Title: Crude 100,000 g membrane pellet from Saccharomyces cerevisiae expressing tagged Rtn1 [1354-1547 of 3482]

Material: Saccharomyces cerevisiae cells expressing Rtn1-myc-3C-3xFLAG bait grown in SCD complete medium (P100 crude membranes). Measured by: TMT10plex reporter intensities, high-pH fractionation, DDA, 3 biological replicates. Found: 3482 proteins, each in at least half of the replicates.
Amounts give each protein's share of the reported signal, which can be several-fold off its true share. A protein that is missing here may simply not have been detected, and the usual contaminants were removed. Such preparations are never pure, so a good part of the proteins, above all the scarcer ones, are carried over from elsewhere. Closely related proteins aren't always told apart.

rank	gene	amount (%)	usual_location
1354	BUD20	0.018	nucleus and cytoplasm
1355	SKG6	0.018	membrane
1356	SHE3	0.018	endoplasmic reticulum
1357	DCK1	0.018	cytoplasm and mitochondrion
1358	MNS1	0.018	endoplasmic reticulum
1359	TSC10	0.018	endoplasmic reticulum
1360	BEM3	0.018	cytoplasm
1361	ZRT3	0.018	vacuole
1362	PHO84	0.018	cell membrane and vacuole
1363	UBP15	0.018	cytoplasm and cytosol
1364	CMK2	0.018	
1365	ENB1	0.018	endosome membrane
1366	YPK3	0.018	cytoplasm
1367	YPL225W	0.018	cytoplasm
1368	NCE102	0.018	cell membrane
1369	RCF2	0.018	mitochondrion
1370	MFT1	0.018	nucleus
1371	CAR2	0.018	cytoplasm
1372	NPL6	0.018	nucleus
1373	MRPL13	0.018	mitochondrion
1374	AFG3	0.018	mitochondrion
1375	ULS1	0.018	nucleus
1376	LSC1	0.018	mitochondrion
1377	ACO2	0.018	mitochondrion
1378	POM34	0.018	nucleus and nuclear pore complex
1379	MAE1	0.018	mitochondrion
1380	MRN1	0.018	cytoplasm
1381	NUP100	0.018	nucleus and nuclear pore complex
1382	OMS1	0.018	mitochondrion
1383	APL1	0.018	cell membrane and membrane
1384	CTS1	0.018	secreted and cell wall
1385	AIM14	0.018	membrane
1386	NRD1	0.018	nucleus
1387	ARC18	0.018	cytoplasm and cytoskeleton
1388	PAL1	0.018	cell membrane
1389	ITR1	0.018	cell membrane
1390	RLP24	0.018	cytoplasm and nucleus
1391	MPD1	0.018	endoplasmic reticulum
1392	SCW4	0.018	secreted and cell wall
1393	BUD27	0.018	cytoplasm
1394	YPT32	0.018	Golgi
1395	SFM1	0.018	cytoplasm
1396	SSQ1	0.018	mitochondrion
1397	UTR1	0.018	
1398	MRPS5	0.018	mitochondrion
1399	SNF5	0.018	nucleus
1400	CET1	0.018	nucleus
1401	RFC3	0.018	nucleus
1402	EAP1	0.018	cytoplasm
1403	PRE5	0.018	cytoplasm and nucleus
1404	UBP13	0.018	
1405	SGT1	0.018	
1406	MCM5	0.018	nucleus
1407	LCP5	0.018	nucleus and nucleolus
1408	ERV29	0.017	endoplasmic reticulum
1409	EPL1	0.017	nucleus
1410	RDL2	0.017	mitochondrion
1411	PPN1	0.017	vacuole and cytoplasm
1412	YGR237C	0.017	
1413	EAF1	0.017	nucleus
1414	PAN3	0.017	cytoplasm
1415	ILV6	0.017	mitochondrion
1416	YFR006W	0.017	membrane
1417	RSC4	0.017	nucleus
1418	LAM4	0.017	endoplasmic reticulum
1419	APD1	0.017	cytoplasm and nucleus
1420	ITC1	0.017	nucleus
1421	OSW7	0.017	
1422	MRPS18	0.017	mitochondrion
1423	SWC4	0.017	nucleus
1424	YTA7	0.017	chromosome and centromere
1425	YPL150W	0.017	
1426	ECM31	0.017	
1427	DUF1	0.017	cytoplasm
1428	MIC19	0.017	mitochondrion
1429	RCM1	0.017	nucleus and nucleolus
1430	YAK1	0.017	cytoplasm and nucleus
1431	IST1	0.017	cytoplasm and endosome
1432	TOR2	0.017	cell membrane and vacuole
1433	LTP1	0.017	cytoplasm
1434	POP1	0.017	cytoplasm and nucleus
1435	USA1	0.017	endoplasmic reticulum
1436	FUS3	0.017	nucleus and cytoplasm
1437	EBS1	0.017	nucleus and chromosome
1438	SLK19	0.017	chromosome and centromere
1439	DFM1	0.017	endoplasmic reticulum
1440	ARP7	0.017	nucleus
1441	LAS21	0.017	endoplasmic reticulum
1442	UTP18	0.017	nucleus and nucleolus
1443	ENT1	0.017	cytoplasm and membrane
1444	CNM67	0.017	cytoplasm and cytoskeleton
1445	CYK3	0.017	cytoplasm and bud neck
1446	YBR126W-A	0.017	endoplasmic reticulum and membrane
1447	FAL1	0.017	nucleus and nucleolus
1448	SRB4	0.017	nucleus
1449	RPO41	0.017	mitochondrion
1450	PRP19	0.017	nucleus
1451	PRP28	0.017	cytoplasm and nucleus
1452	HRB1	0.017	cytoplasm and nucleus
1453	RPL40A	0.017	cytoplasm and nucleus
1454	SBH1	0.017	endoplasmic reticulum
1455	DTD1	0.017	cytoplasm
1456	SOP4	0.017	endoplasmic reticulum
1457	PEP3	0.017	vacuole
1458	UFD1	0.017	
1459	SKY1	0.017	
1460	PAM17	0.017	mitochondrion
1461	DUN1	0.017	nucleus
1462	CUZ1	0.017	cytoplasm and nucleus
1463	RER2	0.017	endoplasmic reticulum
1464	PRE4	0.017	cytoplasm and nucleus
1465	BNI4	0.017	
1466	BCK1	0.016	cytoplasm
1467	SPT20	0.016	nucleus
1468	SUR2	0.016	endoplasmic reticulum
1469	ELP3	0.016	cytoplasm and nucleus
1470	BET3	0.016	Golgi and endoplasmic reticulum
1471	YKR070W	0.016	mitochondrion
1472	YOR131C	0.016	cytoplasm and nucleus
1473	KEL2	0.016	
1474	UBP1	0.016	
1475	MRP20	0.016	mitochondrion
1476	HOM3	0.016	
1477	RGA2	0.016	
1478	POS5	0.016	mitochondrion
1479	VPS52	0.016	Golgi and endosome membrane
1480	BMT6	0.016	cytoplasm and nucleus
1481	OXA1	0.016	mitochondrion
1482	OSH3	0.016	cytoplasm and endoplasmic reticulum
1483	LSM1	0.016	nucleus and cytoplasm
1484	FET5	0.016	cell membrane
1485	FCF1	0.016	nucleus and nucleolus
1486	QRI1	0.016	cytoplasm
1487	TED1	0.016	endoplasmic reticulum
1488	TMC1	0.016	nucleus
1489	PAP1	0.016	nucleus
1490	ALR1	0.016	cell membrane
1491	YKL018C-A	0.016	cytoplasm
1492	RTT103	0.016	nucleus
1493	NMT1	0.016	cytoplasm
1494	ERD2	0.016	endoplasmic reticulum
1495	URA4	0.016	
1496	EPT1	0.016	Golgi
1497	SAM37	0.016	mitochondrion
1498	MGR1	0.016	mitochondrion
1499	KEX2	0.016	Golgi
1500	SEH1	0.016	nucleus and nuclear pore complex
1501	SIR3	0.016	nucleus
1502	SPT8	0.016	nucleus
1503	JJJ1	0.016	nucleus
1504	MRP21	0.016	mitochondrion
1505	ULP1	0.016	
1506	RMD8	0.016	membrane
1507	IRR1	0.016	nucleus and chromosome
1508	YKL075C	0.016	
1509	MNT3	0.016	Golgi
1510	COQ9	0.016	mitochondrion
1511	PEP4	0.016	vacuole
1512	HSV2	0.016	endosome membrane and prevacuolar compartment membrane
1513	SIL1	0.016	endoplasmic reticulum
1514	LEO1	0.016	nucleus and nucleoplasm
1515	YCK1	0.016	cell membrane and mitochondrion
1516	TMA23	0.016	nucleus and nucleolus
1517	EXO70	0.016	cytoplasmic vesicle and secretory vesicle
1518	REX4	0.016	nucleus
1519	CYC8	0.016	nucleus
1520	NUC1	0.016	mitochondrion
1521	RSM7	0.016	mitochondrion
1522	SAR1	0.016	cytoplasmic vesicle and copii-coated vesicle membrane
1523	RMD1	0.016	cytoplasm
1524	REP1	0.016	nucleus
1525	RRP36	0.016	nucleus and nucleolus
1526	YAP1802	0.016	bud and bud neck
1527	OM14	0.016	mitochondrion
1528	PRP21	0.016	nucleus
1529	UME1	0.016	cytoplasm and nucleus
1530	ASK10	0.016	cytoplasm
1531	COT1	0.016	vacuole
1532	NFS1	0.016	mitochondrion
1533	SIR2	0.016	nucleus and nucleolus
1534	NAM9	0.016	mitochondrion
1535	PGM1	0.016	cytoplasm
1536	ATG44	0.016	mitochondrion and vacuole
1537	DSL1	0.016	endoplasmic reticulum
1538	CGR1	0.016	nucleus and nucleolus
1539	SIR4	0.016	nucleus
1540	RTT107	0.016	nucleus
1541	AIF1	0.016	mitochondrion and nucleus
1542	COX13	0.016	mitochondrion
1543	HEM1	0.016	mitochondrion
1544	TIM17	0.016	mitochondrion
1545	HOC1	0.016	Golgi
1546	ELF1	0.016	nucleus
1547	CSG2	0.016	endoplasmic reticulum